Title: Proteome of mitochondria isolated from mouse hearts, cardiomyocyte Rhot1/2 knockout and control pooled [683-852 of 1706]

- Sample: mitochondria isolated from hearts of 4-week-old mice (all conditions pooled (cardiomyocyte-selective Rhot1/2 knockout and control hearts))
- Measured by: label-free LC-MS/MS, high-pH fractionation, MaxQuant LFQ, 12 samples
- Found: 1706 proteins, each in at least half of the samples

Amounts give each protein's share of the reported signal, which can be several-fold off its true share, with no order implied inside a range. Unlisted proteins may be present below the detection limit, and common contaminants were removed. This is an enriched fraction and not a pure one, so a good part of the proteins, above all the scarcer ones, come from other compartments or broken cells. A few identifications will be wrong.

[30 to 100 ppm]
ATP-binding cassette sub-family D member 3 (Abcd3) [P55096]: annotated in: peroxisome; Acyl-CoA dehydrogenase family member 11 (Acad11) [Q80XL6]: annotated in: peroxisome and mitochondrion; Acyl-coenzyme A thioesterase 8 (Acot8) [P58137]: annotated in: peroxisome; Actin, cytoplasmic 2 (Actg1) [P63260]: annotated in: cytoplasm and cytoskeleton; Actin-related protein 2 (Actr2) [P61161]: annotated in: cytoplasm and cytoskeleton; Actin-related protein 3 (Actr3) [Q99JY9]: annotated in: cytoplasm and cytoskeleton; Acylglycerol kinase, mitochondrial (Agk) [Q9ESW4]: annotated in: mitochondrion; Aminoacyl tRNA synthase complex-interacting multifunctional protein 1 (Aimp1) [P31230]: annotated in: nucleus and cytoplasm; Aldose reductase-related protein 2 (Akr1b8) [P45377]: annotated in: cytoplasm; 5-aminolevulinate synthase, non-specific, mitochondrial (Alas1) [Q8VC19]: annotated in: mitochondrion; Delta-1-pyrroline-5-carboxylate synthase (Aldh18a1) [Q9Z110]: annotated in: mitochondrion; Alpha-methylacyl-CoA racemase (Amacr) [O09174]: annotated in: peroxisome and mitochondrion; Apolipoprotein E (Apoe) [P08226]: annotated in: secreted and extracellular space; Actin-related protein 2/3 complex subunit 3 (Arpc3) [Q9JM76]: annotated in: cytoplasm and cytoskeleton; Flavin reductase (NADPH) (Blvrb) [Q923D2]: annotated in: cytoplasm; Transcription factor BTF3 (Btf3) [Q64152]: annotated in: cytoplasm and nucleus.
F-actin-capping protein subunit alpha-1 (Capza1) [P47753]: annotated in: cytoplasm and cytoskeleton; F-actin-capping protein subunit alpha-2 (Capza2) [P47754]; Caveolae-associated protein 2 (Cavin2) [Q63918]: annotated in: cytoplasm and cytosol; Carbonyl reductase [NADPH] 1 (Cbr1) [P48758]: annotated in: cytoplasm; Coiled-coil domain-containing protein 127 (Ccdc127) [Q3TC33]; Cadherin-13 (Cdh13) [Q9WTR5]: annotated in: cell membrane and cytoplasm; Carboxylesterase 1D (Ces1d) [Q8VCT4]: annotated in: endoplasmic reticulum and cytoplasm; Complement factor H (Cfh) [P06909]: annotated in: secreted; Small ribosomal subunit protein mS37 (Chchd1) [Q9CQA6]: annotated in: mitochondrion and nucleus; Cytochrome c oxidase assembly factor 5 (Coa5) [Q99M07]; Collagen alpha-2(IV) chain (Col4a2) [P08122]: annotated in: secreted and extracellular space; Cytochrome c oxidase assembly protein COX19 (Cox19) [Q8K0C8]: annotated in: cytoplasm and cytosol; Protein CREG1 (Creg1) [O88668]: annotated in: secreted; Lysosomal protective protein (Ctsa) [P16675]: annotated in: lysosome; Procathepsin L (Ctsl) [P06797]: annotated in: lysosome and apical cell membrane; Cytochrome b5 (Cyb5a) [P56395]: annotated in: endoplasmic reticulum and microsome membrane.
Cytochrome b5 type B (Cyb5b) [Q9CQX2]: annotated in: mitochondrion; NADH-cytochrome b5 reductase 3 (Cyb5r3) [Q9DCN2]: annotated in: endoplasmic reticulum and mitochondrion; Dystroglycan 1 (Dag1) [Q62165]: annotated in: secreted and extracellular space; Dolichyl-diphosphooligosaccharide--protein glycosyltransferase 48 kDa subunit (Ddost) [O54734]: annotated in: endoplasmic reticulum; ATP-dependent RNA helicase DDX1 (Ddx1) [Q91VR5]: annotated in: nucleus and cytoplasm; Dihydroorotate dehydrogenase (quinone), mitochondrial (Dhodh) [O35435]: annotated in: mitochondrion; Dehydrogenase/reductase SDR family member 1 (Dhrs1) [Q99L04]: annotated in: endoplasmic reticulum; ATP synthase subunit s, mitochondrial (Dmac2l) [Q9CRA7]: annotated in: mitochondrion; Dystrophin (Dmd) [P11531]: annotated in: cell membrane and sarcolemma; DnaJ homolog subfamily A member 3, mitochondrial (Dnaja3) [Q99M87]: annotated in: mitochondrion and cytoplasm; Dihydropyrimidinase-related protein 2 (Dpysl2) [O08553]: annotated in: cytoplasm and cytosol; Early endosome antigen 1 (Eea1) [Q8BL66]: annotated in: cytoplasm and early endosome membrane; Eukaryotic translation initiation factor 5A-1 (Eif5a) [P63242]: annotated in: cytoplasm and nucleus; Zinc phosphodiesterase ELAC protein 2 (Elac2) [Q80Y81]: annotated in: mitochondrion and nucleus; Alpha-enolase (Eno1) [P17182]: annotated in: cytoplasm and cell membrane; Protein 4.1 (Epb41) [P48193]: annotated in: nucleus and cytoplasm.
Endoplasmic reticulum resident protein 29 (Erp29) [P57759]: annotated in: endoplasmic reticulum and melanosome; Electron transfer flavoprotein regulatory factor 1 (Etfrf1) [Q91V16]: annotated in: mitochondrion; Phenylalanine--tRNA ligase, mitochondrial (Fars2) [Q99M01]: annotated in: mitochondrion; NADPH:adrenodoxin oxidoreductase, mitochondrial (Fdxr) [Q61578]: annotated in: mitochondrion; Fibrinogen beta chain (Fgb) [Q8K0E8]: annotated in: secreted; Four and a half LIM domains protein 1 (Fhl1) [P97447]: annotated in: cytoplasm and nucleus; Filamin-C (Flnc) [Q8VHX6]: annotated in: cytoplasm and membrane; RNA-binding protein FUS (Fus) [P56959]: annotated in: nucleus; Large ribosomal subunit protein mL64 (Gadd45gip1) [Q9CR59]: annotated in: mitochondrion and nucleus; Glutamyl-tRNA(Gln) amidotransferase subunit B, mitochondrial (Gatb) [Q99JT1]: annotated in: mitochondrion; Rab GDP dissociation inhibitor beta (Gdi2) [Q61598]: annotated in: cytoplasm and membrane; Glutaredoxin-2, mitochondrial (Glrx2) [Q923X4]: annotated in: mitochondrion and nucleus; Guanine nucleotide-binding protein G(i) subunit alpha-2 (Gnai2) [P08752]: annotated in: cytoplasm and cytoskeleton; Guanine nucleotide-binding protein G(I)/G(S)/G(T) subunit beta-2 (Gnb2) [P62880]: annotated in: cytoplasm and perinuclear region; Aspartate aminotransferase, cytoplasmic (Got1) [P05201]: annotated in: cytoplasm; Alanine aminotransferase 2 (Gpt2) [Q8BGT5].
Glutathione peroxidase 3 (Gpx3) [P46412]: annotated in: secreted; Histone H1.0 (H1-0) [P10922]: annotated in: nucleus and chromosome; Histone H1.1 (H1-1) [P43275]: annotated in: nucleus and chromosome; Histone H2A.V (H2az2/H2az1) [Q3THW5]: annotated in: nucleus and chromosome; Hydroxyacylglutathione hydrolase, mitochondrial (Hagh) [Q99KB8]: annotated in: mitochondrion and cytoplasm; Haloacid dehalogenase-like hydrolase domain-containing 5 (Hdhd5) [Q91WM2]; Vigilin (Hdlbp) [Q8VDJ3]: annotated in: cytoplasm and nucleus; Beta-hexosaminidase subunit beta (Hexb) [P20060]: annotated in: lysosome and cytoplasmic vesicle; Heterogeneous nuclear ribonucleoprotein A/B (Hnrnpab) [Q99020]: annotated in: nucleus and cytoplasm; Iron-sulfur cluster co-chaperone protein HscB (Hscb) [Q8K3A0]: annotated in: cytoplasm and mitochondrion; Protein HTATIP2 (Htatip2) [Q9Z2G9]: annotated in: cytoplasm; Junction plakoglobin (Jup) [Q02257]: annotated in: cell junction and adherens junction; Laminin subunit beta-1 (Lamb1) [P02469]: annotated in: secreted and extracellular space; Lysosome-associated membrane glycoprotein 2 (Lamp2) [P17047]: annotated in: lysosome and endosome membrane; Probable D-lactate dehydrogenase, mitochondrial (Ldhd) [Q7TNG8]: annotated in: mitochondrion; Galectin-3-binding protein (Lgals3bp) [Q07797]: annotated in: secreted and extracellular space.
LYR motif-containing protein 4 (Lyrm4) [Q8K215]: annotated in: mitochondrion and nucleus; Amine oxidase [flavin-containing] B (Maob) [Q8BW75]: annotated in: mitochondrion; Myristoylated alanine-rich C-kinase substrate (Marcks) [P26645]: annotated in: cell membrane and cytoplasm; LRP chaperone MESD (Mesd) [Q9ERE7]: annotated in: endoplasmic reticulum; Methionine aminopeptidase 1D, mitochondrial (Metap1d) [Q9CPW9]: annotated in: mitochondrion; Monoglyceride lipase (Mgll) [O35678]: annotated in: cytoplasm and cytosol; Migration and invasion enhancer 1 (Mien1) [Q9CQ86]: annotated in: cytoplasm and cytosol; Protein MIX23 (Mix23) [Q8R3Q6]; Corrinoid adenosyltransferase MMAB (Mmab) [Q9D273]: annotated in: mitochondrion; Macrophage mannose receptor 1 (Mrc1) [Q61830]: annotated in: endosome membrane and cell membrane; Large ribosomal subunit protein uL16m (Mrpl16) [Q99N93]: annotated in: mitochondrion; Large ribosomal subunit protein uL2m (Mrpl2) [Q9D773]: annotated in: mitochondrion; Large ribosomal subunit protein uL22m (Mrpl22) [Q8BU88]: annotated in: mitochondrion; Large ribosomal subunit protein bL28m (Mrpl28) [Q9D1B9]: annotated in: mitochondrion; Large ribosomal subunit protein bL33m (Mrpl33) [Q9CQP0]: annotated in: mitochondrion; Large ribosomal subunit protein mL38 (Mrpl38) [Q8K2M0]: annotated in: mitochondrion.
Large ribosomal subunit protein mL40 (Mrpl40) [Q9Z2Q5]: annotated in: mitochondrion; Large ribosomal subunit protein mL48 (Mrpl48) [Q8JZS9]: annotated in: mitochondrion; Large ribosomal subunit protein mL54 (Mrpl54) [Q9CPW3]: annotated in: mitochondrion; Small ribosomal subunit protein uS14m (Mrps14) [Q9CR88]: annotated in: mitochondrion; Large ribosomal subunit protein mL65 (Mrps30) [Q9D0G0]: annotated in: mitochondrion; Small ribosomal subunit protein mS33 (Mrps33) [Q9D2R8]: annotated in: mitochondrion; Small ribosomal subunit protein mS34 (Mrps34) [Q9JIK9]: annotated in: mitochondrion; NADH-ubiquinone oxidoreductase chain 1 (Mtnd1) [P03888]: annotated in: mitochondrion; NADH-ubiquinone oxidoreductase chain 5 (Mtnd5) [P03921]: annotated in: mitochondrion; Poly(A) RNA polymerase, mitochondrial (Mtpap) [Q9D0D3]: annotated in: cytoplasm and mitochondrion; Metaxin-1 (Mtx1) [P47802]: annotated in: mitochondrion; Myosin-14 (Myh14) [Q6URW6]; Neutral cholesterol ester hydrolase 1 (Nceh1) [Q8BLF1]: annotated in: cell membrane and microsome; Arginine-hydroxylase NDUFAF5, mitochondrial (Ndufaf5) [A2APY7]: annotated in: mitochondrion; Protein arginine methyltransferase NDUFAF7, mitochondrial (Ndufaf7) [Q9CWG8]: annotated in: mitochondrion; NLR family member X1 (Nlrx1) [Q3TL44]: annotated in: mitochondrion.
BOS complex subunit NOMO1 (Nomo1) [Q6GQT9]: annotated in: endoplasmic reticulum; 5'-nucleotidase domain-containing protein 3 (Nt5dc3) [Q3UHB1]; NAD(P)H pyrophosphatase NUDT13, mitochondrial (Nudt13) [Q8JZU0]: annotated in: mitochondrion; Bis(5'-nucleosyl)-tetraphosphatase [asymmetrical] (Nudt2) [P56380]; Nucleoside diphosphate-linked moiety X motif 6 (Nudt6) [Q8CH40]: annotated in: cytoplasm and nucleus; Obscurin (Obscn) [A2AAJ9]: annotated in: cytoplasm and myofibril; Optic atrophy 3 protein homolog (Opa3) [Q505D7]: annotated in: mitochondrion; Proliferation-associated protein 2G4 (Pa2g4) [P50580]: annotated in: cytoplasm and nucleus; Protein kinase C and casein kinase substrate in neurons protein 2 (Pacsin2) [Q9WVE8]: annotated in: cytoplasm and cytoskeleton; Poly(rC)-binding protein 1 (Pcbp1) [P60335]: annotated in: nucleus and cytoplasm; Protein disulfide-isomerase A4 (Pdia4) [P08003]: annotated in: endoplasmic reticulum and melanosome; Profilin-1 (Pfn1) [P62962]: annotated in: cytoplasm and cytoskeleton; Serine/threonine-protein phosphatase PGAM5, mitochondrial (Pgam5) [Q8BX10]: annotated in: mitochondrion; Plectin (Plec) [Q9QXS1]: annotated in: cytoplasm and cytoskeleton; Perilipin-2 (Plin2) [P43883]: annotated in: membrane and lipid droplet; Perilipin-4 (Plin4) [O88492]: annotated in: cell membrane and cytoplasm.
Serine/threonine-protein phosphatase PP1-beta catalytic subunit (Ppp1cb) [P62141]: annotated in: cytoplasm and nucleus; Palmitoyl-protein thioesterase 1 (Ppt1) [O88531]: annotated in: lysosome and secreted; Peptidyl-tRNA hydrolase 2, mitochondrial (Ptrh2) [Q8R2Y8]: annotated in: mitochondrion; Glutamyl-tRNA(Gln) amidotransferase subunit A, mitochondrial (Qrsl1) [Q9CZN8]: annotated in: mitochondrion; Ras-related protein Rab-10 (Rab10) [P61027]: annotated in: cytoplasmic vesicle membrane and Golgi; Probable arginine--tRNA ligase, mitochondrial (Rars2) [Q3U186]: annotated in: mitochondrion; Large ribosomal subunit protein eL19 (Rpl19) [P84099]: annotated in: cytoplasm; Large ribosomal subunit protein eL30 (Rpl30) [P62889]: annotated in: cytoplasm; Large ribosomal subunit protein eL38 (Rpl38) [Q9JJI8]: annotated in: cytoplasm; Large ribosomal subunit protein eL8 (Rpl7a) [P12970]: annotated in: cytoplasm; Large ribosomal subunit protein uL6 (Rpl9) [P51410]: annotated in: cytoplasm; Small ribosomal subunit protein uS15 (Rps13) [P62301]: annotated in: cytoplasm and nucleus; Small ribosomal subunit protein uS11 (Rps14) [P62264]: annotated in: cytoplasm and nucleus; Small ribosomal subunit protein uS19 (Rps15) [P62843]: annotated in: cytoplasm; Small ribosomal subunit protein uS8 (Rps15a) [P62245]: annotated in: cytoplasm and nucleus; Small ribosomal subunit protein uS5 (Rps2) [P25444]: annotated in: cytoplasm and nucleus.
Small ribosomal subunit protein eS25 (Rps25) [P62852]: annotated in: cytoplasm; Small ribosomal subunit protein eS28 (Rps28) [P62858]: annotated in: cytoplasm and cytosol; RNA-splicing ligase RtcB homolog (Rtcb) [Q99LF4]: annotated in: nucleus and cytoplasm; Ryanodine receptor 2 (Ryr2) [E9Q401]: annotated in: sarcoplasmic reticulum membrane; Protein S100-A10 (S100a10) [P08207]; Succinate dehydrogenase assembly factor 1, mitochondrial (Sdhaf1) [Q3U276]: annotated in: mitochondrion; Succinate dehydrogenase assembly factor 2, mitochondrial (Sdhaf2) [Q8C6I2]: annotated in: mitochondrion; Succinate dehydrogenase [ubiquinone] cytochrome b small subunit, mitochondrial (Sdhd) [Q9CXV1]: annotated in: mitochondrion; Septin-11 (Septin11) [Q8C1B7]: annotated in: cytoplasm and cytoskeleton; NAD-dependent protein deacetylase sirtuin-3 (Sirt3) [Q8R104]: annotated in: mitochondrion and cytoplasm; Small integral membrane protein 20 (Smim20) [D3Z7Q2]: annotated in: mitochondrion and secreted; Cyclic GMP-AMP phosphodiesterase SMPDL3A (Smpdl3a) [P70158]: annotated in: secreted; Staphylococcal nuclease domain-containing protein 1 (Snd1) [Q78PY7]: annotated in: cytoplasm and nucleus; Phosphatidate cytidylyltransferase, mitochondrial (Tamm41) [Q3TUH1]: annotated in: mitochondrion; Transcription elongation factor, mitochondrial (Tefm) [Q5SSK3]: annotated in: mitochondrion; Thrombospondin-1 (Thbs1) [P35441]: annotated in: secreted and cell surface.
Mitochondrial import inner membrane translocase subunit Tim29 (Timm29) [Q8BGX2]: annotated in: mitochondrion; Tropomodulin-1 (Tmod1) [P49813]: annotated in: cytoplasm and cytoskeleton; Tumor protein D54 (Tpd52l2) [Q9CYZ2]; Mitochondrial tRNA-specific 2-thiouridylase 1 (Trmu) [Q9DAT5]: annotated in: mitochondrion; Thiosulfate sulfurtransferase/rhodanese-like domain-containing protein 3 (Tstd3) [Q9D0B5]; Thioredoxin domain-containing protein 5 (Txndc5) [Q91W90]: annotated in: endoplasmic reticulum; Ubiquitin carboxyl-terminal hydrolase 14 (Usp14) [Q9JMA1]: annotated in: cytoplasm and cell membrane; Vesicle-associated membrane protein 8 (Vamp8) [O70404]: annotated in: lysosome and late endosome membrane; Xaa-Pro aminopeptidase 3 (Xpnpep3) [B7ZMP1]: annotated in: mitochondrion and cytoplasm; 14-3-3 protein zeta/delta (Ywhaz) [P63101]: annotated in: cytoplasm and melanosome.